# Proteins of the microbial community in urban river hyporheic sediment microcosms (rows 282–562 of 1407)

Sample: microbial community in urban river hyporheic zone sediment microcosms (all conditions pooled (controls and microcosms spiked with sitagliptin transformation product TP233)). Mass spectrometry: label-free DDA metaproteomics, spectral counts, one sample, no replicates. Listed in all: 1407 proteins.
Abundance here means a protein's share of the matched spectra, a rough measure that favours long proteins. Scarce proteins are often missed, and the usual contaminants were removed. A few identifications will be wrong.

id	name	abundance (%)
83.bin.4.permissive_00441	Cytochrome c domain-containing protein	0.088
82.bin.14.orig_00995	Elongation factor Ts	0.088
85.bin.6.orig_02634	hypothetical protein	0.088
86.bin.1.orig_00727	translation initiation factor IF-2	0.088
86.bin.1.orig_04082	bifunctional aconitate hydratase 2/2-methylisocitrate dehydratase	0.088
85.bin.6.orig_01385	Large ribosomal subunit protein uL13	0.088
85.bin.6.orig_00118	Hydroxypyruvate isomerase	0.088
85.bin.6.orig_01247	Solute-binding protein family 5 domain-containing protein	0.088
87.bin.7.orig_01417	aspartate--tRNA ligase	0.088
86.bin.1.orig_00726	Transcription antitermination factor NusA, contains S1 and KH domains	0.088
82.bin.16.orig_02016	Choline dehydrogenase or related flavoprotein	0.088
82.bin.14.orig_02730	Phasin domain-containing protein	0.088
85.bin.6.orig_01858	Protein-L-isoaspartate O-methyltransferase	0.085
82.bin.14.orig_02421	Dihydrolipoyl dehydrogenase	0.085
82.bin.16.orig_01625	catalase/peroxidase HPI	0.085
85.bin.6.orig_00615	Branched-chain-amino-acid aminotransferase	0.085
82.bin.14.orig_02080	hypothetical protein	0.085
85.bin.6.orig_01955	3'(2'),5'-bisphosphate nucleotidase CysQ	0.085
82.bin.16.orig_02520	Methanol dehydrogenase large subunit protein	0.085
82.bin.14.orig_01154	Choline dehydrogenase	0.085
87.bin.7.orig_03508	50S ribosomal protein L4	0.085
86.bin.1.orig_03736	2-oxoglutarate dehydrogenase E1 component	0.085
86.bin.1.orig_02495	manganese-oxidizing multicopper oxidase MnxG	0.085
85.bin.6.orig_01959	Multifunctional fusion protein	0.085
85.bin.6.orig_02779	Large ribosomal subunit protein uL18	0.085
83.bin.4.permissive_00601	30S ribosomal protein S1	0.085
85.bin.6.orig_01178	Enoyl-[acyl-carrier-protein] reductase	0.085
85.bin.6.orig_02219	Bifunctional purine biosynthesis protein PurH	0.085
85.bin.6.orig_00001	hypothetical protein	0.081
82.bin.14.orig_02786	Large ribosomal subunit protein uL10	0.081
87.bin.7.orig_03506	30S ribosomal protein S10	0.081
87.bin.7.orig_03032	ABC-type amino acid transport/signal transduction system, periplasmic component/domain	0.081
87.bin.7.orig_03531	30S ribosomal protein S4	0.081
82.bin.14.orig_00226	DUF883 domain-containing protein	0.081
86.bin.1.orig_02420	50S ribosomal protein L5	0.081
86.bin.9.orig_01771	malate dehydrogenase	0.081
85.bin.6.orig_01864	hypothetical protein	0.081
87.bin.7.orig_02511	RNA polymerase sigma factor RpoD	0.081
82.bin.14.orig_01668	Isocitrate dehydrogenase	0.081
83.bin.4.permissive_02060	DNA-directed RNA polymerase subunit beta'	0.078
86.bin.1.orig_01994	Phosphoglycerate kinase	0.078
87.bin.7.orig_01930	DUF1302 domain-containing protein	0.078
82.bin.14.orig_00300	Glutamate Aspartate periplasmic binding protein GltI	0.078
86.bin.1.orig_02183	argininosuccinate synthase	0.078
83.bin.4.permissive_00549	polyribonucleotide nucleotidyltransferase	0.078
85.bin.6.orig_01566	Malate dehydrogenase	0.078
86.bin.1.orig_03734	succinate dehydrogenase flavoprotein subunit	0.078
85.bin.6.orig_01094	hypothetical protein	0.078
82.bin.16.orig_02577	acetate--CoA ligase	0.078
85.bin.6.orig_01411	Murein L,D-transpeptidase	0.078
83.bin.10.strict_01960	Solute-binding protein family 5 domain-containing protein	0.078
87.bin.7.orig_03498	50S ribosomal protein L7/L12	0.078
82.bin.14.orig_02415	Acetyl-CoA carboxylase, carboxyltransferase component	0.074
82.bin.14.orig_01049	TRAP transporter solute receptor	0.074
82.bin.14.orig_02314	Superoxide dismutase	0.074
82.bin.14.orig_02769	ABC-type amino acid transport/signal transduction periplasmic protein	0.074
82.bin.14.orig_02806	hypothetical protein	0.074
83.bin.4.permissive_00237	Pyruvate:ferredoxin oxidoreductase or related 2-oxoacid:ferredoxin oxidoreductase, alpha subunit	0.074
85.bin.6.orig_01280	hypothetical protein	0.074
82.bin.14.orig_01840	Hydroxypyruvate isomerase	0.074
85.bin.6.orig_02711	hypothetical protein	0.074
86.bin.1.orig_03921	NADP-dependent isocitrate dehydrogenase	0.074
85.bin.6.orig_01012	ATP synthase gamma chain	0.074
82.bin.17.orig_00602	TonB-dependent receptor	0.074
85.bin.6.orig_02629	Maltokinase	0.074
86.bin.1.orig_04754	ornithine carbamoyltransferase	0.074
82.bin.14.orig_01850	2-oxo-4-hydroxy-4-carboxy-5-ureidoimidazoline decarboxylase	0.074
82.bin.16.orig_02805	hypothetical protein	0.074
82.bin.14.orig_02457	Universal stress protein	0.074
83.bin.10.strict_02303	Pyruvate:ferredoxin oxidoreductase or related 2-oxoacid:ferredoxin oxidoreductase, alpha subunit	0.074
85.bin.6.orig_02178	hypothetical protein	0.074
83.bin.10.strict_04362	Elongation factor G	0.074
82.bin.16.orig_02769	Rubrerythrin	0.074
85.bin.6.orig_01296	Cytochrome c oxidase subunit 1-alpha	0.074
86.bin.1.orig_03735	Succinate dehydrogenase/fumarate reductase, Fe-S protein subunit	0.071
87.bin.7.orig_03497	50S ribosomal protein L10	0.071
86.bin.1.orig_02677	ABC-type proline/glycine betaine transport system, periplasmic component	0.071
82.bin.14.orig_01010	Outer membrane protein beta-barrel domain-containing protein	0.071
83.bin.10.strict_02063	chaperonin GroEL	0.071
86.bin.9.orig_02616	Glyoxylate carboligase	0.071
82.bin.14.orig_01216	ABC transporter substrate-binding protein PnrA-like domain-containing protein	0.071
82.bin.14.orig_00206	Ribonuclease E	0.071
87.bin.7.orig_04031	Outer membrane protein OmpA and related peptidoglycan-associated (lipo)proteins	0.071
83.bin.4.permissive_00329	Porin	0.071
86.bin.1.orig_02189	bacterioferritin	0.071
82.bin.14.orig_01031	Peptidoglycan-associated lipoprotein	0.071
87.bin.3.orig_01781	cytochrome-c peroxidase	0.071
86.bin.1.orig_02891	50S ribosomal protein L9	0.071
85.bin.6.orig_01740	hypothetical protein	0.071
82.bin.14.orig_00574	Pilus formation protein N-terminal domain-containing protein	0.071
85.bin.6.orig_01559	Threonine--tRNA ligase	0.071
85.bin.6.orig_02888	Nodulation protein G	0.071
87.bin.7.orig_02041	putative malate dehydrogenase	0.071
82.bin.14.orig_00891	Phosphoenolpyruvate synthase	0.071
87.bin.7.orig_02261	DUF5666 domain-containing protein	0.067
87.bin.7.orig_01514	sodium-extruding oxaloacetate decarboxylase subunit alpha	0.067
82.bin.14.orig_01078	50S ribosomal protein L19	0.067
87.bin.7.orig_03785	nucleoid-associated protein HU-beta	0.067
82.bin.12.strict_01225	nucleoside-diphosphate kinase	0.067
87.bin.7.orig_01513	acetyl-CoA carboxylase biotin carboxylase subunit	0.067
87.bin.3.orig_00826	phosphoribulokinase	0.067
87.bin.7.orig_03524	30S ribosomal protein S5	0.067
87.bin.3.orig_01784	Protein HflK	0.067
85.bin.6.orig_02342	Transcription termination/antitermination protein NusG	0.067
82.bin.14.orig_02307	adenylate kinase	0.067
87.bin.6.strict_01284	Plastocyanin-like domain-containing protein	0.067
87.bin.7.orig_00045	transcription termination factor Rho	0.067
86.bin.1.orig_04513	Curlin	0.067
87.bin.3.orig_01347	hypothetical protein	0.067
85.bin.6.orig_02592	Aconitate hydratase	0.063
82.bin.16.orig_01680	Type II secretory pathway, component HofQ	0.063
83.bin.4.permissive_00552	DUF1326 domain-containing protein	0.063
86.bin.1.orig_04640	Peptidyl-prolyl isomerase, parvulin family	0.063
87.bin.7.orig_02082	DUF560 domain-containing protein	0.063
87.bin.7.orig_04068	ABC-type Fe3+ transport system, periplasmic component	0.063
83.bin.4.permissive_00535	EfeO-type cupredoxin-like domain-containing protein	0.063
82.bin.14.orig_00802	Aminotransferase	0.063
85.bin.6.orig_02151	Elongation factor P	0.063
84.bin.14.orig_01920	Glutamate Aspartate periplasmic binding protein (TC 3-A1-34)	0.063
82.bin.14.orig_00893	alkyl hydroperoxide reductase subunit C	0.063
87.bin.7.orig_03517	50S ribosomal protein L14	0.063
86.bin.1.orig_02274	preprotein translocase subunit SecA	0.063
85.bin.6.orig_01301	Microcin-processing peptidase 2	0.063
82.bin.14.orig_00972	Dihydrolipoyllysine-residue acetyltransferase component of pyruvate dehydrogenase complex	0.063
85.bin.6.orig_00755	Outer membrane protein assembly factor BamD	0.063
85.bin.6.orig_02896	Large ribosomal subunit protein uL2	0.063
85.bin.6.orig_02678	3-oxoacyl-[acyl-carrier-protein] synthase 3	0.063
82.bin.14.orig_00612	Glutathione S-transferase	0.063
79.bin.1.orig_01191	60 kDa chaperonin	0.063
82.bin.17.orig_02062	bifunctional aconitate hydratase 2/2-methylisocitrate dehydratase	0.06
85.bin.6.orig_01387	N-acetyl-gamma-glutamyl-phosphate reductase	0.06
85.bin.6.orig_00572	Ribulose-phosphate 3-epimerase	0.06
79.bin.3.orig_00984	DNA-directed RNA polymerase subunit alpha	0.06
82.bin.14.orig_02201	acetolactate synthase small subunit	0.06
85.bin.6.orig_01010	ATP synthase subunit delta	0.06
82.bin.17.orig_03726	hypothetical protein	0.06
82.bin.16.orig_01088	ABC-type amino acid transport/signal transduction system, periplasmic component/domain	0.06
85.bin.6.orig_01386	Small ribosomal subunit protein uS9	0.06
87.bin.7.orig_04517	isocitrate lyase	0.06
82.bin.16.orig_03913	hypothetical protein	0.06
87.bin.7.orig_03510	50S ribosomal protein L2	0.06
87.bin.7.orig_02391	cystine ABC transporter substrate-binding protein	0.06
85.bin.6.orig_01909	ClpA-like protein	0.06
86.bin.1.orig_02650	FKBP-type peptidyl-prolyl cis-trans isomerase	0.06
82.bin.12.strict_00493	30S ribosomal protein S1	0.06
85.bin.6.orig_02207	hypothetical protein	0.06
85.bin.6.orig_02039	ATP-dependent Clp protease proteolytic subunit	0.06
85.bin.6.orig_01269	3-isopropylmalate dehydrogenase	0.06
83.bin.4.permissive_00543	Transcription antitermination factor NusA, contains S1 and KH domains	0.06
85.bin.6.orig_00669	putative glycine dehydrogenase (decarboxylating) subunit 1	0.06
82.bin.14.orig_01841	glyoxylate carboligase	0.06
85.bin.6.orig_02782	Large ribosomal subunit protein uL15	0.06
86.bin.1.orig_02397	formate dehydrogenase-N subunit alpha	0.06
82.bin.14.orig_02700	50S ribosomal protein L3	0.06
85.bin.6.orig_02208	hypothetical protein	0.06
87.bin.7.orig_00388	FtsH protease activity modulator HflK	0.06
85.bin.6.orig_01605	Acetolactate synthase	0.056
87.bin.7.orig_02615	elongation factor P	0.056
83.bin.4.permissive_00186	Cytochrome c, mono- and diheme variants	0.056
79.bin.2.orig_01386	Solute:Na+ symporter	0.056
87.bin.7.orig_01487	F0F1 ATP synthase subunit gamma	0.056
83.bin.4.permissive_01139	Co-chaperonin GroES (HSP10)	0.056
85.bin.6.orig_01127	hypothetical protein	0.056
82.bin.14.orig_01276	Type IV pilin structural subunit	0.056
83.bin.4.permissive_00253	methionine adenosyltransferase	0.056
85.bin.2.strict_00855	sodium-translocating pyrophosphatase	0.056
83.bin.4.permissive_00419	RNA recognition motif (RRM) domain	0.056
82.bin.14.orig_00146	Succinate dehydrogenase/fumarate reductase, Fe-S protein subunit	0.056
86.bin.1.orig_01921	ABC-type proline/glycine betaine transport system, periplasmic component	0.056
79.bin.2.orig_02581	ATP-dependent chaperone protein ClpB	0.056
87.bin.3.orig_01929	ketol-acid reductoisomerase	0.056
85.bin.6.orig_02352	ATP-binding protein ChvD	0.056
85.bin.6.orig_01415	DNA gyrase subunit B	0.056
82.bin.14.orig_02409	ABC-type transport system, periplasmic component	0.056
85.bin.6.orig_00867	MucR family transcriptional regulator	0.056
85.bin.6.orig_00689	Nitrogen regulatory protein P-II	0.056
86.bin.1.orig_04489	Aminotransferase	0.056
85.bin.6.orig_01148	Apple domain-containing protein	0.056
87.bin.7.orig_04506	NADH-quinone oxidoreductase subunit NuoG	0.056
86.bin.1.orig_03039	glyceraldehyde-3-phosphate dehydrogenase	0.056
86.bin.1.orig_03319	acetyl-CoA carboxylase biotin carboxylase subunit	0.056
86.bin.1.orig_03963	NADH-quinone oxidoreductase subunit C/D	0.056
85.bin.1.permissive_02319	NADP-dependent isocitrate dehydrogenase	0.056
82.bin.19.orig_01731	catalase/peroxidase HPI	0.056
82.bin.5.permissive_03608	elongation factor Tu	0.056
86.bin.1.orig_03463	aconitate hydratase AcnA	0.056
86.bin.9.orig_02198	F0F1 ATP synthase subunit beta	0.056
87.bin.7.orig_01974	50S ribosomal protein L25/general stress protein Ctc	0.053
84.bin.10.orig_00182	F0F1 ATP synthase subunit beta	0.053
86.bin.13.permissive_00225	elongation factor Tu	0.053
79.bin.3.orig_02291	60 kDa chaperonin	0.053
82.bin.12.strict_00882	thiol peroxidase	0.053
82.bin.14.orig_01489	30S ribosomal protein S5	0.053
85.bin.6.orig_00143	Leucine-, isoleucine-, valine-, threonine-, and alanine-binding protein	0.053
85.bin.6.orig_02818	Protein-disulfide isomerase	0.053
86.bin.1.orig_04824	Electron transfer flavoprotein subunit beta/FixA family protein	0.053
82.bin.2.orig_01496	Glutamate dehydrogenase	0.053
82.bin.16.orig_01990	NAD(P)-dependent dehydrogenase, short-chain alcohol dehydrogenase family	0.053
83.bin.4.permissive_02063	50S ribosomal protein L1	0.053
82.bin.12.strict_00177	methane monooxygenase/ammonia monooxygenase subunit C	0.053
85.bin.6.orig_01059	3-oxoacyl-[acyl-carrier-protein] synthase 2	0.053
85.bin.6.orig_02897	hypothetical protein	0.053
82.bin.14.orig_01613	SHSP domain-containing protein	0.053
82.bin.7.orig_00894	ATP synthase subunit beta, sodium ion specific	0.053
87.bin.7.orig_01408	Tol-Pal system beta propeller repeat protein TolB	0.053
87.bin.7.orig_03526	50S ribosomal protein L15	0.053
86.bin.1.orig_02566	outer membrane protein assembly factor BamA	0.053
85.bin.6.orig_02155	Tol-Pal system protein TolB	0.053
83.bin.4.permissive_01389	Alkyl hydroperoxide reductase subunit AhpC (peroxiredoxin)	0.053
82.bin.14.orig_01851	putative succinyl-diaminopimelate desuccinylase	0.053
84.bin.1.strict_01998	Cytochrome c domain-containing protein	0.053
87.bin.7.orig_02417	phosphoenolpyruvate carboxykinase	0.053
82.bin.14.orig_01397	hypothetical protein	0.053
82.bin.14.orig_01237	MoxR-like ATPase	0.053
87.bin.7.orig_04173	aspartate kinase	0.053
82.bin.14.orig_02419	2-oxoglutarate dehydrogenase E1 component	0.053
87.bin.7.orig_04025	lysine--tRNA ligase	0.053
86.bin.1.orig_02033	ATP-dependent protease ATPase subunit HslU	0.053
82.bin.14.orig_00435	methionine adenosyltransferase	0.053
82.bin.14.orig_01494	30S ribosomal protein S11	0.053
82.bin.14.orig_02788	50S ribosomal protein L11	0.053
85.bin.6.orig_01217	Ribosome-binding ATPase YchF	0.053
85.bin.6.orig_01886	hypothetical protein	0.053
87.bin.7.orig_02377	NADP-dependent succinate-semialdehyde dehydrogenase	0.053
82.bin.14.orig_02221	30S ribosomal protein S7	0.053
85.bin.6.orig_00826	hypothetical protein	0.053
86.bin.9.orig_01354	ABC transporter substrate-binding protein	0.053
83.bin.9.orig_01660	Branched-chain amino acid ABC transporter substrate-binding protein	0.049
85.bin.6.orig_00992	hypothetical protein	0.049
85.bin.6.orig_02266	UDP-N-acetylglucosamine 1-carboxyvinyltransferase	0.049
85.bin.6.orig_01183	Phenylalanine--tRNA ligase beta subunit	0.049
82.bin.16.orig_03243	putative arabinose efflux permease AraJ, MFS family	0.049
86.bin.1.orig_02567	Periplasmic chaperone for outer membrane proteins, Skp family	0.049
86.bin.1.orig_02294	Outer membrane lipoprotein LpoA, binds and activates PBP1a	0.049
86.bin.1.orig_02222	endopeptidase La	0.049
82.bin.14.orig_00554	Cation acetate symporter	0.049
86.bin.1.orig_02750	leucyl aminopeptidase	0.049
83.bin.4.permissive_00681	30S ribosomal protein S2	0.049
87.bin.7.orig_04224	flagellin domain-containing protein	0.049
83.bin.11.orig_01645	FAD-linked oxidase	0.049
82.bin.14.orig_00153	3-isopropylmalate dehydrogenase	0.049
82.bin.14.orig_00691	hypothetical protein	0.049
82.bin.14.orig_01094	Glutamate dehydrogenase	0.049
82.bin.14.orig_01847	Urate oxidase N-terminal domain-containing protein	0.049
82.bin.18.orig_00011	hypothetical protein	0.049
87.bin.3.orig_02309	Pyrophosphate--fructose 6-phosphate 1-phosphotransferase	0.049
87.bin.7.orig_00316	transketolase	0.049
85.bin.6.orig_02794	Aspartate kinase	0.049
85.bin.6.orig_01675	Photosynthetic apparatus regulatory protein RegA	0.049
85.bin.6.orig_01407	Ornithine carbamoyltransferase	0.049
82.bin.12.strict_01515	Fructose-1,6-bisphosphate aldolase	0.049
83.bin.4.permissive_00252	adenosylhomocysteinase	0.049
82.bin.14.orig_01799	Phosphoglycerate kinase	0.049
87.bin.7.orig_02011	50S ribosomal protein L21	0.049
82.bin.14.orig_00847	thioredoxin TrxA	0.046
85.bin.6.orig_01746	Protein-export membrane protein SecF	0.046
82.bin.16.orig_03974	30S ribosomal protein S10	0.046
82.bin.14.orig_00848	transcription termination factor Rho	0.046
82.bin.16.orig_03428	ATP-dependent Clp protease ATP-binding subunit ClpX	0.046
81.bin.4.orig_00316	Secretin/TonB short N-terminal domain-containing protein	0.046
81.bin.4.orig_01605	Rubrerythrin	0.046
83.bin.4.permissive_00234	Pyruvate:ferredoxin oxidoreductase or related 2-oxoacid:ferredoxin oxidoreductase, gamma subunit	0.046
85.bin.6.orig_02669	Small ribosomal subunit protein uS15	0.046
86.bin.9.orig_01061	Putative Quinoprotein ethanol dehydrogenase	0.046
86.bin.1.orig_02418	30S ribosomal protein S8	0.046
85.bin.6.orig_02781	Large ribosomal subunit protein uL30	0.046
85.bin.6.orig_02742	Transcription regulator LysR family	0.046
85.bin.6.orig_00514	hypothetical protein	0.046
82.bin.14.orig_02237	Cell shape-determining ATPase MreB, actin-like superfamily	0.046
85.bin.6.orig_00062	Solute-binding protein family 5 domain-containing protein	0.046
82.bin.14.orig_01879	Curli production assembly/transport component CsgG	0.046
85.bin.6.orig_02789	hypothetical protein	0.046
82.bin.5.permissive_02316	TonB-dependent receptor SusC	0.046
85.bin.6.orig_02644	Chaperone protein DnaJ	0.046
85.bin.6.orig_01518	LivK2 protein	0.046
85.bin.6.orig_00928	3-phosphoshikimate 1-carboxyvinyltransferase	0.046
85.bin.6.orig_00569	Adenylosuccinate lyase	0.046
85.bin.6.orig_00396	DUF1013 domain-containing protein	0.046
84.bin.1.strict_02344	Lipoprotein	0.046
83.bin.4.permissive_00757	50S ribosomal protein L5	0.046
82.bin.21.orig_01527	Quinoprotein ethanol dehydrogenase	0.046